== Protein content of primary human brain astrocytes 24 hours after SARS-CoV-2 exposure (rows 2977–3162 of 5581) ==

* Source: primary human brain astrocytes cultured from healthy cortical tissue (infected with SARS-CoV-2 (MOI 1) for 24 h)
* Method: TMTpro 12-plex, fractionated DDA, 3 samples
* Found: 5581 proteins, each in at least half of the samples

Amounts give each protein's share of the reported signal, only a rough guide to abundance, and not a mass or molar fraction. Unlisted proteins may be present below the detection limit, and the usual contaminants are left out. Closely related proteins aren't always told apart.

{"gene_name": "RASA3", "protein": "Ras GTPase-activating protein 3", "amount (ppm)": 35}
{"gene_name": "DCAF8", "protein": "DDB1- and CUL4-associated factor 8", "amount (ppm)": 35}
{"gene_name": "DIXDC1", "protein": "Dixin", "amount (ppm)": 35}
{"gene_name": "SRPX", "protein": "Sushi repeat-containing protein SRPX", "amount (ppm)": 35}
{"gene_name": "S100A9", "protein": "Protein S100-A9", "amount (ppm)": 35}
{"gene_name": "LEO1", "protein": "RNA polymerase-associated protein LEO1", "amount (ppm)": 34}
{"gene_name": "ARF5", "protein": "ADP-ribosylation factor 5", "amount (ppm)": 34}
{"gene_name": "QDPR", "protein": "Dihydropteridine reductase", "amount (ppm)": 34}
{"gene_name": "DIP2B", "protein": "Disco-interacting protein 2 homolog B", "amount (ppm)": 34}
{"gene_name": "GTPBP1", "protein": "GTP-binding protein 1", "amount (ppm)": 34}
{"gene_name": "PPP2R5D", "protein": "Serine/threonine-protein phosphatase 2A 56 kDa regulatory subunit delta isoform", "amount (ppm)": 34}
{"gene_name": "YIPF4", "protein": "Protein YIPF4", "amount (ppm)": 34}
{"gene_name": "THOC7", "protein": "THO complex subunit 7", "amount (ppm)": 34}
{"gene_name": "SRPX2", "protein": "Sushi repeat-containing protein SRPX2", "amount (ppm)": 34}
{"gene_name": "DCPS", "protein": "m7GpppX diphosphatase", "amount (ppm)": 34}
{"gene_name": "NAA50", "protein": "N-alpha-acetyltransferase 50", "amount (ppm)": 34}
{"gene_name": "NOL11", "protein": "Nucleolar protein 11", "amount (ppm)": 34}
{"gene_name": "CHMP2A", "protein": "Charged multivesicular body protein 2a", "amount (ppm)": 34}
{"gene_name": "NID2", "protein": "Nidogen-2", "amount (ppm)": 34}
{"gene_name": "RTN2", "protein": "Reticulon-2", "amount (ppm)": 34}
{"gene_name": "ISCA2", "protein": "Iron-sulfur cluster assembly 2 homolog, mitochondrial", "amount (ppm)": 34}
{"gene_name": "CDKN2AIP", "protein": "CDKN2A-interacting protein", "amount (ppm)": 34}
{"gene_name": "PLA2G4A", "protein": "Cytosolic phospholipase A2", "amount (ppm)": 34}
{"gene_name": "RAB4B", "protein": "Ras-related protein Rab-4B", "amount (ppm)": 34}
{"gene_name": "COQ9", "protein": "Ubiquinone biosynthesis protein COQ9, mitochondrial", "amount (ppm)": 34}
{"gene_name": "MMGT1", "protein": "ER membrane protein complex subunit 5", "amount (ppm)": 34}
{"gene_name": "MMAA", "protein": "Methylmalonic aciduria type A protein, mitochondrial", "amount (ppm)": 34}
{"gene_name": "RBM38", "protein": "RNA-binding protein 38", "amount (ppm)": 34}
{"gene_name": "RRP8", "protein": "Ribosomal RNA-processing protein 8", "amount (ppm)": 34}
{"gene_name": "DDX39A", "protein": "ATP-dependent RNA helicase DDX39A", "amount (ppm)": 34}
{"gene_name": "ARG1", "protein": "Arginase-1", "amount (ppm)": 34}
{"gene_name": "SMPD4", "protein": "Sphingomyelin phosphodiesterase 4", "amount (ppm)": 34}
{"gene_name": "YTHDF2", "protein": "YTH domain-containing family protein 2", "amount (ppm)": 34}
{"gene_name": "SNRPE", "protein": "Small nuclear ribonucleoprotein E", "amount (ppm)": 34}
{"gene_name": "GOLM1", "protein": "Golgi membrane protein 1", "amount (ppm)": 34}
{"gene_name": "WASHC4", "protein": "WASH complex subunit 4", "amount (ppm)": 34}
{"gene_name": "ZFPL1", "protein": "Zinc finger protein-like 1", "amount (ppm)": 34}
{"gene_name": "CARD19", "protein": "Caspase recruitment domain-containing protein 19", "amount (ppm)": 34}
{"gene_name": "LRRC15", "protein": "Leucine-rich repeat-containing protein 15", "amount (ppm)": 34}
{"gene_name": "GOLPH3", "protein": "Golgi phosphoprotein 3", "amount (ppm)": 34}
{"gene_name": "COG2", "protein": "Conserved oligomeric Golgi complex subunit 2", "amount (ppm)": 34}
{"gene_name": "ITGA6", "protein": "Integrin alpha-6", "amount (ppm)": 34}
{"gene_name": "TMEM165", "protein": "Putative divalent cation/proton antiporter TMEM165", "amount (ppm)": 34}
{"gene_name": "NF2", "protein": "Merlin", "amount (ppm)": 34}
{"gene_name": "SDR39U1", "protein": "Epimerase family protein SDR39U1", "amount (ppm)": 34}
{"gene_name": "SEC24B", "protein": "Protein transport protein Sec24B", "amount (ppm)": 34}
{"gene_name": "METTL14", "protein": "N(6)-adenosine-methyltransferase non-catalytic subunit METTL14", "amount (ppm)": 34}
{"gene_name": "TMEM205", "protein": "Transmembrane protein 205", "amount (ppm)": 34}
{"gene_name": "TMF1", "protein": "TATA element modulatory factor", "amount (ppm)": 33}
{"gene_name": "MBNL1", "protein": "Muscleblind-like protein 1", "amount (ppm)": 33}
{"gene_name": "DRAP1", "protein": "Dr1-associated corepressor", "amount (ppm)": 33}
{"gene_name": "ZC3H7B", "protein": "Zinc finger CCCH domain-containing protein 7B", "amount (ppm)": 33}
{"gene_name": "RBMS2", "protein": "RNA-binding motif, single-stranded-interacting protein 2", "amount (ppm)": 33}
{"gene_name": "MSI1", "protein": "RNA-binding protein Musashi homolog 1", "amount (ppm)": 33}
{"gene_name": "SOX2", "protein": "Transcription factor SOX-2", "amount (ppm)": 33}
{"gene_name": "GPNMB", "protein": "Transmembrane glycoprotein NMB", "amount (ppm)": 33}
{"gene_name": "THNSL1", "protein": "Threonine synthase-like 1", "amount (ppm)": 33}
{"gene_name": "NDUFA5", "protein": "NADH dehydrogenase [ubiquinone] 1 alpha subcomplex subunit 5", "amount (ppm)": 33}
{"gene_name": "PTPRK", "protein": "Receptor-type tyrosine-protein phosphatase kappa", "amount (ppm)": 33}
{"gene_name": "COX15", "protein": "Heme A synthase COX15", "amount (ppm)": 33}
{"gene_name": "UBAC2", "protein": "Ubiquitin-associated domain-containing protein 2", "amount (ppm)": 33}
{"gene_name": "SCFD2", "protein": "Sec1 family domain-containing protein 2", "amount (ppm)": 33}
{"gene_name": "GSTM5", "protein": "Glutathione S-transferase Mu 5", "amount (ppm)": 33}
{"gene_name": "PALS1", "protein": "Protein PALS1", "amount (ppm)": 33}
{"gene_name": "TOMM22", "protein": "Mitochondrial import receptor subunit TOM22 homolog", "amount (ppm)": 33}
{"gene_name": "TIMMDC1", "protein": "Complex I assembly factor TIMMDC1, mitochondrial", "amount (ppm)": 33}
{"gene_name": "GTF2E2", "protein": "Transcription initiation factor IIE subunit beta", "amount (ppm)": 33}
{"gene_name": "ISYNA1", "protein": "Inositol-3-phosphate synthase 1", "amount (ppm)": 33}
{"gene_name": "RAB43", "protein": "Ras-related protein Rab-43", "amount (ppm)": 33}
{"gene_name": "MSH6", "protein": "DNA mismatch repair protein Msh6", "amount (ppm)": 33}
{"gene_name": "HSP90B2P", "protein": "Putative endoplasmin-like protein", "amount (ppm)": 33}
{"gene_name": "EDEM3", "protein": "ER degradation-enhancing alpha-mannosidase-like protein 3", "amount (ppm)": 33}
{"gene_name": "DENR", "protein": "Density-regulated protein", "amount (ppm)": 33}
{"gene_name": "NOL6", "protein": "Nucleolar protein 6", "amount (ppm)": 33}
{"gene_name": "IRF2BP2", "protein": "Interferon regulatory factor 2-binding protein 2", "amount (ppm)": 33}
{"gene_name": "TMEM160", "protein": "Transmembrane protein 160", "amount (ppm)": 33}
{"gene_name": "UAP1", "protein": "UDP-N-acetylhexosamine pyrophosphorylase", "amount (ppm)": 33}
{"gene_name": "RPL7L1", "protein": "Ribosomal protein uL30-like", "amount (ppm)": 33}
{"gene_name": "RAPH1", "protein": "Ras-associated and pleckstrin homology domains-containing protein 1", "amount (ppm)": 33}
{"gene_name": "UTP6", "protein": "U3 small nucleolar RNA-associated protein 6 homolog", "amount (ppm)": 33}
{"gene_name": "MOB1B", "protein": "MOB kinase activator 1B", "amount (ppm)": 33}
{"gene_name": "WDR48", "protein": "WD repeat-containing protein 48", "amount (ppm)": 32}
{"gene_name": "WASH2P", "protein": "WAS protein family homolog 2", "amount (ppm)": 32}
{"gene_name": "MRPL2", "protein": "Large ribosomal subunit protein uL2m", "amount (ppm)": 32}
{"gene_name": "GABARAP", "protein": "Gamma-aminobutyric acid receptor-associated protein", "amount (ppm)": 32}
{"gene_name": "ACACA", "protein": "Acetyl-CoA carboxylase 1", "amount (ppm)": 32}
{"gene_name": "EIF2B1", "protein": "Translation initiation factor eIF2B subunit alpha", "amount (ppm)": 32}
{"gene_name": "MRPS17", "protein": "Small ribosomal subunit protein uS17m", "amount (ppm)": 32}
{"gene_name": "NPEPL1", "protein": "Probable aminopeptidase NPEPL1", "amount (ppm)": 32}
{"gene_name": "ZFYVE1", "protein": "Zinc finger FYVE domain-containing protein 1", "amount (ppm)": 32}
{"gene_name": "UPF2", "protein": "Regulator of nonsense transcripts 2", "amount (ppm)": 32}
{"gene_name": "B4GALT1", "protein": "Beta-1,4-galactosyltransferase 1", "amount (ppm)": 32}
{"gene_name": "CHD2", "protein": "Chromodomain-helicase-DNA-binding protein 2", "amount (ppm)": 32}
{"gene_name": "CUX1", "protein": "Protein CASP", "amount (ppm)": 32}
{"gene_name": "LSG1", "protein": "Large subunit GTPase 1 homolog", "amount (ppm)": 32}
{"gene_name": "UQCC1", "protein": "Ubiquinol-cytochrome c reductase complex assembly factor 1", "amount (ppm)": 32}
{"gene_name": "MRPL53", "protein": "Large ribosomal subunit protein mL53", "amount (ppm)": 32}
{"gene_name": "GEMIN5", "protein": "Gem-associated protein 5", "amount (ppm)": 32}
{"gene_name": "SPG21", "protein": "Maspardin", "amount (ppm)": 32}
{"gene_name": "MPP2", "protein": "MAGUK p55 subfamily member 2", "amount (ppm)": 32}
{"gene_name": "GUK1", "protein": "Guanylate kinase", "amount (ppm)": 32}
{"gene_name": "MAOA", "protein": "Amine oxidase [flavin-containing] A", "amount (ppm)": 32}
{"gene_name": "LRRFIP2", "protein": "Leucine-rich repeat flightless-interacting protein 2", "amount (ppm)": 32}
{"gene_name": "SCAF1", "protein": "Splicing factor, arginine/serine-rich 19", "amount (ppm)": 32}
{"gene_name": "CERS5", "protein": "Ceramide synthase 5", "amount (ppm)": 32}
{"gene_name": "UFM1", "protein": "Ubiquitin-fold modifier 1", "amount (ppm)": 32}
{"gene_name": "PPP2R5E", "protein": "Serine/threonine-protein phosphatase 2A 56 kDa regulatory subunit epsilon isoform", "amount (ppm)": 31}
{"gene_name": "BRD4", "protein": "Bromodomain-containing protein 4", "amount (ppm)": 31}
{"gene_name": "SEPTIN10", "protein": "Septin-10", "amount (ppm)": 31}
{"gene_name": "HYCC1", "protein": "Hyccin", "amount (ppm)": 31}
{"gene_name": "JPT2", "protein": "Jupiter microtubule associated homolog 2", "amount (ppm)": 31}
{"gene_name": "PEAK1", "protein": "Inactive tyrosine-protein kinase PEAK1", "amount (ppm)": 31}
{"gene_name": "NPM3", "protein": "Nucleoplasmin-3", "amount (ppm)": 31}
{"gene_name": "VIPAS39", "protein": "Spermatogenesis-defective protein 39 homolog", "amount (ppm)": 31}
{"gene_name": "SDHD", "protein": "Succinate dehydrogenase [ubiquinone] cytochrome b small subunit, mitochondrial", "amount (ppm)": 31}
{"gene_name": "BNIP1", "protein": "Vesicle transport protein SEC20", "amount (ppm)": 31}
{"gene_name": "GCSH", "protein": "Glycine cleavage system H protein, mitochondrial", "amount (ppm)": 31}
{"gene_name": "UBQLN2", "protein": "Ubiquilin-2", "amount (ppm)": 31}
{"gene_name": "HRAS", "protein": "GTPase HRas", "amount (ppm)": 31}
{"gene_name": "RBBP6", "protein": "E3 ubiquitin-protein ligase RBBP6", "amount (ppm)": 31}
{"gene_name": "MRPL57", "protein": "Large ribosomal subunit protein mL63", "amount (ppm)": 31}
{"gene_name": "MOSPD2", "protein": "Motile sperm domain-containing protein 2", "amount (ppm)": 31}
{"gene_name": "GNAI1", "protein": "Guanine nucleotide-binding protein G(i) subunit alpha-1", "amount (ppm)": 31}
{"gene_name": "UBE2G1", "protein": "Ubiquitin-conjugating enzyme E2 G1", "amount (ppm)": 31}
{"gene_name": "DHX16", "protein": "Pre-mRNA-splicing factor ATP-dependent RNA helicase DHX16", "amount (ppm)": 31}
{"gene_name": "LIMCH1", "protein": "LIM and calponin homology domains-containing protein 1", "amount (ppm)": 31}
{"gene_name": "CCDC80", "protein": "Coiled-coil domain-containing protein 80", "amount (ppm)": 31}
{"gene_name": "CMTR1", "protein": "Cap-specific mRNA (nucleoside-2'-O-)-methyltransferase 1", "amount (ppm)": 31}
{"gene_name": "ACAD8", "protein": "Isobutyryl-CoA dehydrogenase, mitochondrial", "amount (ppm)": 31}
{"gene_name": "PTGIS", "protein": "Prostacyclin synthase", "amount (ppm)": 31}
{"gene_name": "ENPP4", "protein": "Bis(5'-adenosyl)-triphosphatase ENPP4", "amount (ppm)": 31}
{"gene_name": "CP", "protein": "Ceruloplasmin", "amount (ppm)": 31}
{"gene_name": "MRPL20", "protein": "Large ribosomal subunit protein bL20m", "amount (ppm)": 31}
{"gene_name": "SLC25A46", "protein": "Mitochondrial outer membrane protein SLC25A46", "amount (ppm)": 31}
{"gene_name": "APIP", "protein": "Methylthioribulose-1-phosphate dehydratase", "amount (ppm)": 31}
{"gene_name": "PTPRE", "protein": "Receptor-type tyrosine-protein phosphatase epsilon", "amount (ppm)": 31}
{"gene_name": "SELENOH", "protein": "Selenoprotein H", "amount (ppm)": 31}
{"gene_name": "CES2", "protein": "Cocaine esterase", "amount (ppm)": 31}
{"gene_name": "IMP3", "protein": "U3 small nucleolar ribonucleoprotein protein IMP3", "amount (ppm)": 31}
{"gene_name": "AKT1", "protein": "RAC-alpha serine/threonine-protein kinase", "amount (ppm)": 31}
{"gene_name": "GPD1L", "protein": "Glycerol-3-phosphate dehydrogenase 1-like protein", "amount (ppm)": 31}
{"gene_name": "INTS4", "protein": "Integrator complex subunit 4", "amount (ppm)": 31}
{"gene_name": "GMDS", "protein": "GDP-mannose 4,6 dehydratase", "amount (ppm)": 31}
{"gene_name": "VPS4A", "protein": "Vacuolar protein sorting-associated protein 4A", "amount (ppm)": 30}
{"gene_name": "TP53RK", "protein": "EKC/KEOPS complex subunit TP53RK", "amount (ppm)": 30}
{"gene_name": "EGFLAM", "protein": "Pikachurin", "amount (ppm)": 30}
{"gene_name": "RAB29", "protein": "Ras-related protein Rab-7L1", "amount (ppm)": 30}
{"gene_name": "CORO7", "protein": "Coronin-7", "amount (ppm)": 30}
{"gene_name": "RBM6", "protein": "RNA-binding protein 6", "amount (ppm)": 30}
{"gene_name": "TPST2", "protein": "Protein-tyrosine sulfotransferase 2", "amount (ppm)": 30}
{"gene_name": "NELFE", "protein": "Negative elongation factor E", "amount (ppm)": 30}
{"gene_name": "POLR2G", "protein": "DNA-directed RNA polymerase II subunit RPB7", "amount (ppm)": 30}
{"gene_name": "BICD2", "protein": "Protein bicaudal D homolog 2", "amount (ppm)": 30}
{"gene_name": "CNOT3", "protein": "CCR4-NOT transcription complex subunit 3", "amount (ppm)": 30}
{"gene_name": "FADS3", "protein": "Fatty acid desaturase 3", "amount (ppm)": 30}
{"gene_name": "ARMT1", "protein": "Damage-control phosphatase ARMT1", "amount (ppm)": 30}
{"gene_name": "CERCAM", "protein": "Inactive glycosyltransferase 25 family member 3", "amount (ppm)": 30}
{"gene_name": "IFI35", "protein": "Interferon-induced 35 kDa protein", "amount (ppm)": 30}
{"gene_name": "CCDC93", "protein": "Coiled-coil domain-containing protein 93", "amount (ppm)": 30}
{"gene_name": "RPRD1A", "protein": "Regulation of nuclear pre-mRNA domain-containing protein 1A", "amount (ppm)": 30}
{"gene_name": "IGSF8", "protein": "Immunoglobulin superfamily member 8", "amount (ppm)": 30}
{"gene_name": "GYG1", "protein": "Glycogenin-1", "amount (ppm)": 30}
{"gene_name": "NUDCD3", "protein": "NudC domain-containing protein 3", "amount (ppm)": 30}
{"gene_name": "PRKACG", "protein": "cAMP-dependent protein kinase catalytic subunit gamma", "amount (ppm)": 30}
{"gene_name": "PSPH", "protein": "Phosphoserine phosphatase", "amount (ppm)": 30}
{"gene_name": "GNPDA1", "protein": "Glucosamine-6-phosphate deaminase 1", "amount (ppm)": 30}
{"gene_name": "FUNDC2", "protein": "FUN14 domain-containing protein 2", "amount (ppm)": 30}
{"gene_name": "RAP2B", "protein": "Ras-related protein Rap-2b", "amount (ppm)": 30}
{"gene_name": "NIP7", "protein": "60S ribosome subunit biogenesis protein NIP7 homolog", "amount (ppm)": 30}
{"gene_name": "STK38L", "protein": "Serine/threonine-protein kinase 38-like", "amount (ppm)": 30}
{"gene_name": "COASY", "protein": "Bifunctional coenzyme A synthase", "amount (ppm)": 30}
{"gene_name": "TTC3", "protein": "E3 ubiquitin-protein ligase TTC3", "amount (ppm)": 30}
{"gene_name": "CUL4A", "protein": "Cullin-4A", "amount (ppm)": 30}
{"gene_name": "LUM", "protein": "Lumican", "amount (ppm)": 30}
{"gene_name": "TRAPPC3", "protein": "Trafficking protein particle complex subunit 3", "amount (ppm)": 30}
{"gene_name": "S100A16", "protein": "Protein S100-A16", "amount (ppm)": 30}
{"gene_name": "ASMTL", "protein": "Probable bifunctional dTTP/UTP pyrophosphatase/methyltransferase protein", "amount (ppm)": 30}
{"gene_name": "COG6", "protein": "Conserved oligomeric Golgi complex subunit 6", "amount (ppm)": 30}
{"gene_name": "RCC1L", "protein": "RCC1-like G exchanging factor-like protein", "amount (ppm)": 30}
{"gene_name": "HNRNPCL1", "protein": "Heterogeneous nuclear ribonucleoprotein C-like 1", "amount (ppm)": 30}
{"gene_name": "FKBP15", "protein": "FK506-binding protein 15", "amount (ppm)": 30}
{"gene_name": "UBQLN1", "protein": "Ubiquilin-1", "amount (ppm)": 30}
{"gene_name": "TMOD2", "protein": "Tropomodulin-2", "amount (ppm)": 30}
{"gene_name": "PAXBP1", "protein": "PAX3- and PAX7-binding protein 1", "amount (ppm)": 30}
{"gene_name": "CDC42EP1", "protein": "Cdc42 effector protein 1", "amount (ppm)": 30}
{"gene_name": "GPR108", "protein": "Protein GPR108", "amount (ppm)": 30}